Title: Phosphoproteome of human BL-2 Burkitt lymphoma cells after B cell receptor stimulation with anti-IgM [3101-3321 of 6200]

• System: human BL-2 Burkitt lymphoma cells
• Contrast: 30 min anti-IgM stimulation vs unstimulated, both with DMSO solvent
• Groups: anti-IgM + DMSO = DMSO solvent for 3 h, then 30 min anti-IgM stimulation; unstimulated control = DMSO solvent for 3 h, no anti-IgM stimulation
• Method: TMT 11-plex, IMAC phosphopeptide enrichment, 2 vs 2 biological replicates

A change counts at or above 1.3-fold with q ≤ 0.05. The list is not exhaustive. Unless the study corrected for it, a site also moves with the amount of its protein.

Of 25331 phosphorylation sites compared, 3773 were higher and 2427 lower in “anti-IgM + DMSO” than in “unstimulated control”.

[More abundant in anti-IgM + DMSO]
• EIF4H S24 [Q15056]	1.9×
• PMS1 S673 [P54277]	1.9×
• DDX3X S82 [O00571]	1.9×
• GORASP2 T433 [Q9H8Y8]	1.9×
• MARK3 T491 [P27448]	1.9×
• MAP1A S2019 [P78559]	1.9×
• SLMAP S148 [Q14BN4]	1.9×
• LMO7 Y185 [Q8WWI1]	1.9×
• VAPB S159 [O95292]	1.9×
• ZDHHC20 S316 [Q5W0Z9]	1.9×
• MAP3K3 S355 [Q99759]	1.9×
• PRAG1 S745 [Q86YV5]	1.9×
• SH3KBP1 S183 [Q96B97]	1.9×
• CAMSAP3 S554 [Q9P1Y5]	1.9×
• CENPV S47 [Q7Z7K6]	1.9×
• SYAP1 Y327 [Q96A49]	1.9×
• ZAP70 S301 [P43403]	1.9×
• SAE1 S185 [Q9UBE0]	1.9×
• ARHGAP17 S484 [Q68EM7]	1.9×
• ATP2B1 S17 [P20020]	1.9×
• FCHO1 S402 [O14526]	1.9×
• EIF1AD S55 [Q8N9N8]	1.9×
• PPP1CA S325 [P62136]	1.9×
• SYT11 S134 [Q9BT88]	1.9×
• BRWD3 S685 [Q6RI45]	1.9×
• EIF3A T574 [Q14152]	1.9×
• ZC3H12D S345 [A2A288]	1.9×
• DOCK11 S1214 [Q5JSL3]	1.9×
• LSG1 S413 [Q9H089]	1.9×
• PXN S106 [P49023]	1.9×
• RAB11FIP2 S388 [Q7L804]	1.9×
• CD2AP S463 [Q9Y5K6]	1.9×
• FCRL3 S732 [Q96P31]	1.9×
• NAP1L1 S69 [P55209]	1.9×
• RBBP8 S593 [Q99708]	1.9×
• IBTK S1148 [Q9P2D0]	1.9×
• CHD3 T1569 [Q12873]	1.9×
• TRIO S2208 [O75962]	1.9×
• SNTB2 S129 [Q13425]	1.9×
• OTUD4 Y284 [Q01804]	1.9×
• KIAA1549L S1653 [Q6ZVL6]	1.9×
• CSPP1 S77 [Q1MSJ5]	1.9×
• RIF1 S1422 [Q5UIP0]	1.9×
• PAK2 S64 [Q13177]	1.9×
• RBM15 S722 [Q96T37]	1.9×
• HDAC6 S16 [Q9UBN7]	1.9×
• RABGEF1 S126 [Q9UJ41]	1.9×
• FAM193A S642 [P78312]	1.9×
• DENND1A S536 [Q8TEH3]	1.9×
• ANP32A T15 [P39687]	1.9×
• EIF3A Y844 [Q14152]	1.9×
• USP8 S452 [P40818]	1.9×
• ARK2N S67 [Q96B23]	1.9×
• IER2 S126 [Q9BTL4]	1.9×
• DTX1 S215 [Q86Y01]	1.9×
• DDX3Y S617 [O15523]	1.9×
• GAK Y403 [O14976]	1.9×
• GAB1 S561 [Q13480]	1.9×
• NASP S662 [P49321]	1.9×
• MINDY1 S103 [Q8N5J2]	1.9×
• PDS5B S1177 [Q9NTI5]	1.9×
• YTHDF1 S182 [Q9BYJ9]	1.9×
• KAT5 S199 [Q92993]	1.9×
• LZTS1 S254 [Q9Y250]	1.9×
• TTC7A S679 [Q9ULT0]	1.9×
• DAPP1 S141 [Q9UN19]	1.9×
• CARMIL1 T1128 [Q5VZK9]	1.9×
• DHX57 S77 [Q6P158]	1.9×
• AP3D1 Y682 [O14617]	1.9×
• HAUS6 S867 [Q7Z4H7]	1.9×
• NAB2 S162 [Q15742]	1.9×
• NKRF T36 [O15226]	1.9×
• SPAG1 S423 [Q07617]	1.9×
• RMI1 S292 [Q9H9A7]	1.9×
• CABLES1 S109 [Q8TDN4]	1.9×
• MYCBP2 T1625 [O75592]	1.9×
• CRKL Y251 [P46109]	1.9×
• RPTOR S719 [Q8N122]	1.9×
• ATG2B S255 [Q96BY7]	1.9×
• NCK1 Y112 [P16333]	1.9×
• DGKZ S705 [Q13574]	1.9×
• CUX1 S1226 [P39880-3]	1.9×
• PROSER1 S613 [Q86XN7]	1.9×
• HPS4 T530 [Q9NQG7]	1.9×
• EIF4H S21 [Q15056]	1.9×
• SLC9A1 S796 [P19634]	1.9×
• TNK2 Y827 [Q07912]	1.9×
• GAB2 S543 [Q9UQC2]	1.9×
• SUGT1 T265 [Q9Y2Z0]	1.9×
• ITSN2 S908 [Q9NZM3]	1.9×
• SLC4A7 S1194 [Q9Y6M7]	1.9×
• TTF2 S505 [Q9UNY4]	1.8×
• ATP13A3 S176 [Q9H7F0]	1.8×
• DENND4C S1613 [Q5VZ89]	1.8×
• ATP7A S270 [Q04656]	1.8×
• CNOT4 S432 [O95628]	1.8×
• LMO7 S322 [Q8WWI1]	1.8×
• ATF4 S248 [P18848]	1.8×
• PLEKHA2 S194 [Q9HB19]	1.8×
• SEC22B S175 [O75396]	1.8×
• NUP188 S1708 [Q5SRE5]	1.8×
• TUBA1A Y399 [Q71U36]	1.8×
• AHCTF1 S528 [Q8WYP5]	1.8×
• RASA4 S588 [O43374]	1.8×
• EXO1 S376 [Q9UQ84]	1.8×
• DDX39B Y13 [Q13838]	1.8×
• MPZL1 S221 [O95297]	1.8×
• PRAG1 S844 [Q86YV5]	1.8×
• ANKHD1 S1665 [Q8IWZ3]	1.8×
• HNRNPR S252 [O43390]	1.8×
• PRKAR1A S77 [P10644]	1.8×

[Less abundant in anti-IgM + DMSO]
• ABL2 S786 [P42684]	1.5×
• CDK12 S681 [Q9NYV4]	1.5×
• AFDN S1201 [P55196]	1.5×
• YJU2B S306 [P13994]	1.5×
• XPC S883 [Q01831]	1.5×
• CD2AP T512 [Q9Y5K6]	1.5×
• FOXO1 S287 [Q12778]	1.5×
• ZNF174 S266 [Q15697]	1.5×
• PCBP1 S264 [Q15365]	1.5×
• KMT2C S46 [Q8NEZ4]	1.5×
• TASOR S979 [Q9UK61]	1.5×
• CHEK1 S286 [O14757]	1.5×
• VCPIP1 S757 [Q96JH7]	1.5×
• SEC16A S314 [O15027]	1.5×
• NFIA S287 [Q12857]	1.5×
• CUL4B S53 [Q13620]	1.5×
• RBM14 S582 [Q96PK6]	1.5×
• ORC1 T203 [Q13415]	1.5×
• ERBIN S1133 [Q96RT1]	1.5×
• SYNE2 S1469 [Q8WXH0]	1.5×
• CNTRL T1175 [Q7Z7A1]	1.5×
• SLTM S421 [Q9NWH9]	1.5×
• RPL23A S85 [P62750]	1.5×
• RB1 S249 [P06400]	1.5×
• NFATC2 T116 [Q13469]	1.5×
• PHC3 S272 [Q8NDX5]	1.5×
• HJURP S595 [Q8NCD3]	1.5×
• ZC3H18 S687 [Q86VM9]	1.5×
• GPRIN1 S229 [Q7Z2K8]	1.5×
• TGIF2 T182 and/or T186 [Q9GZN2]	1.5×
• CCT4 S448 [P50991]	1.5×
• CEP170 T1078 [Q5SW79]	1.5×
• PRRC2C S189 [Q9Y520]	1.5×
• SCAP S838 [Q12770]	1.5×
• TBC1D5 S539 [Q92609]	1.5×
• ZC3H18 T796 [Q86VM9]	1.5×
• MARK3 S383 [P27448]	1.5×
• ABI1 T200 [Q8IZP0]	1.5×
• ELF1 S334 [P32519]	1.5×
• H3C15 T81 [Q71DI3]	1.5×
• SPINDOC S248 [Q9BUA3]	1.5×
• VRK3 S122 [Q8IV63]	1.5×
• HIVEP1 S571 [P15822]	1.5×
• HNRNPD S83 [Q14103]	1.5×
• SRCAP S2715 [Q6ZRS2]	1.5×
• MACO1 T246 [Q8N5G2]	1.5×
• RAB8A S181 [P61006]	1.5×
• NCOA7 S173 [Q8NI08]	1.5×
• KLF16 S99 [Q9BXK1]	1.5×
• PRAG1 T1227 [Q86YV5]	1.5×
• PRPF3 T167 [O43395]	1.5×
• AKAP13 S2728 [Q12802]	1.5×
• NEDD9 S395 [Q14511]	1.5×
• ARFGEF2 T244 [Q9Y6D5]	1.5×
• CLASP1 S559 [Q7Z460]	1.5×
• GATAD2A S548 [Q86YP4]	1.5×
• RBBP6 S873 [Q7Z6E9]	1.5×
• BAZ1B S161 [Q9UIG0]	1.5×
• BAP1 S369 [Q92560]	1.5×
• LARP4B S718 [Q92615]	1.5×
• MTCL1 S1541 [Q9Y4B5]	1.5×
• ZNF592 S1089 [Q92610]	1.5×
• MICALL1 S640 [Q8N3F8]	1.5×
• REV1 S301 [Q9UBZ9]	1.5×
• KMT2E S845 [Q8IZD2]	1.5×
• DLGAP5 S777 [Q15398]	1.5×
• SENP3 S188 [Q9H4L4]	1.5×
• PINX1 S110 [Q96BK5]	1.5×
• LRRC41 S357 [Q15345]	1.5×
• NCOR1 S2315 [O75376]	1.5×
• DIP2B S203 [Q9P265]	1.5×
• ZNF638 S1401 [Q14966]	1.5×
• DDX24 S113 [Q9GZR7]	1.5×
• DNTTIP2 S434 [Q5QJE6]	1.5×
• ADD1 T724 [P35611]	1.5×
• UTP23 S220 [Q9BRU9]	1.5×
• SCAF11 S963 [Q99590]	1.5×
• RBL1 S964 [P28749]	1.5×
• MTFR1 S290 [Q15390]	1.5×
• SPINDOC S148 [Q9BUA3]	1.5×
• FBRSL1 S1034 [Q9HCM7]	1.5×
• NCOR2 S1479 [Q9Y618]	1.5×
• PHF8 T810 [Q9UPP1]	1.5×
• ETAA1 S464 [Q9NY74]	1.5×
• DEF6 T595 and/or S597 [Q9H4E7]	1.5×
• LRBA S979 [P50851]	1.5×
• BAZ1B S361 [Q9UIG0]	1.5×
• PPP1R8 S178 [Q12972]	1.5×
• HMGXB4 S118 [Q9UGU5]	1.5×
• CPSF7 T203 [Q8N684]	1.5×
• OSBPL8 S14 [Q9BZF1]	1.5×
• CDC25C T48 [P30307]	1.5×
• ATAD5 T603 [Q96QE3]	1.5×
• LEMD3 S777 [Q9Y2U8]	1.5×
• PINX1 S161 [Q96BK5]	1.5×
• APC S2283 [P25054]	1.5×
• CLIP2 S294 [Q9UDT6]	1.5×
• TNS3 S899 [Q68CZ2]	1.5×
• MAP1A S2649 [P78559]	1.5×
• VCPIP1 T761 [Q96JH7]	1.5×
• SPEN S1062 [Q96T58]	1.5×
• ZC3H13 S387 [Q5T200]	1.5×
• BAZ1B S947 [Q9UIG0]	1.5×
• HAUS6 S715 [Q7Z4H7]	1.5×
• GTF3C1 S1653 [Q12789]	1.5×
• TAF10 S44 [Q12962]	1.5×
• KLF12 S293 [Q9Y4X4]	1.5×
• FGD6 S1293 [Q6ZV73]	1.5×
• SIAH2 S2 [O43255]	1.5×
• SMC6 S11 [Q96SB8]	1.5×